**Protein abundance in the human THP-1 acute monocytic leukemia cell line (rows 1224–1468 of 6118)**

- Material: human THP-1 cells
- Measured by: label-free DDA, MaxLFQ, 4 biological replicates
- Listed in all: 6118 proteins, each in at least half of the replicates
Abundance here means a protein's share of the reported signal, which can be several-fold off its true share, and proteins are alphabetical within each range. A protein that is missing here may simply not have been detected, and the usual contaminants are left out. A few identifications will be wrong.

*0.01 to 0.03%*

- AARS2
- ACP1
- ACSL3
- ADNP
- ADRM1
- AIP
- AKAP17A
- AP1M1
- AP2A2
- AP2B1
- AP3D1
- APBB1IP
- APMAP
- APOBR
- APPL1
- ARF4
- ARGLU1
- ASCC3
- ATP5IF1
- ATP5MK
- ATP5PF
- BOLA2
- BRD4
- CAB39
- CARHSP1
- CBFB
- CCDC47
- CD68
- CDC40
- CDC73
- CDV3
- CEP170
- CHAMP1
- CHORDC1
- CIAPIN1
- CISD2
- COASY
- COPS3
- CORO1B
- COX6B1
- COX6C
- CPD
- CPSF1
- CSK
- CSNK2A1/CSNK2A3
- CSNK2B
- CUL1
- CUL3
- DCK
- DCPS
- DCXR
- DDX39A
- DEF6
- DNAAF5
- DNAJC13
- DNAJC9
- DYNC1I2
- DYNLL1
- EBNA1BP2
- ECHDC1
- ECI1
- EIF1AY
- ELMO1
- EMC1
- ENSA
- EPHX1
- ERLIN1
- ETFB
- EXOC4
- FLOT2
- FMNL1
- FTSJ3
- GAA
- GGH
- GIGYF2
- GLB1
- GNL3
- GORASP2
- GPS1
- GPX7
- GRHPR
- GSS
- GSTK1
- GSTM1
- GTF3C5
- HBS1L
- HDAC2
- HK2
- HLA-B
- HLA-C
- HLA-DRB1
- HM13
- HMGB3
- HPCAL1
- IDE
- IDH3B
- ILKAP
- IMPDH1
- ITGA4
- ITPA
- IVD
- JPT1
- KCNAB2
- KDM3B
- KIF15
- KIF2C
- KPNA4
- LGALS9
- LRRC40
- LYAR
- LYPLA2
- MAN2C1
- MAPK14
- MCCC2
- MDC1
- METAP2
- MIA3
- MLEC
- MMS19
- MRE11
- MTHFD1L
- MTX1
- MYCBP
- MYCBP2
- MYDGF
- NAXE
- NCF1/NCF1B/NCF1C
- NCLN
- NCSTN
- NDUFS2
- NDUFV1
- NPLOC4
- NUCKS1
- NUP160
- NUP214
- NUP85
- OCIAD1
- OGFR
- OGT
- OXCT1
- PAFAH1B1
- PBRM1
- PCM1
- PFDN5
- PFDN6
- PGAM5
- PHIP
- PHPT1
- PITRM1
- PLAA
- PLD3
- PLOD1
- PLOD3
- PLRG1
- PLXNB2
- PM20D2
- PNPT1
- POLDIP3
- PPID
- PPIF
- PPP1R7
- PPP3CA
- PPP6R3
- PRPF3
- PRPF4
- PRRC2A
- PSMB4
- PSMB7
- PSMD14
- PUM3
- PYCR2
- RAB27A
- RAB2A
- RASGRP2
- RBM15
- RBM17
- RCN1
- RECQL
- RFC2
- RFC3
- RFC4
- RNF213
- RO60
- RPA2
- RSU1
- RTN3
- RUFY1
- SAMM50
- SCAF8
- SDF2L1
- SEC16A
- SEC61B
- SEPTIN6
- SERPINB8
- SF3B4
- SF3B6
- SGTA
- SH3BP1
- SKIC8
- SLC1A5
- SLC25A5
- SMU1
- SNRPB2
- SNRPG/SNRPGP15
- SNW1
- SORD
- SPAG9
- SPCS2
- SRP54
- SRPK1
- SRSF11
- SRSF5
- SSBP1
- SSR1
- SUMO1
- TBCD
- TBL3
- TIMM50
- TK1
- TMED9
- TOMM5
- TP53BP1
- TRIP12
- TRMT10C
- TRMT112
- TRRAP
- TTI1
- TXNDC17
- TXNRD1
- UBE2C
- UFC1
- UFL1
- UQCRQ
- USP10
- USP15
- USP24
- USP39
- UTP20
- VBP1
- WBP11
- WDR12
- XPOT
- YLPM1
- YTHDF2
- ZFR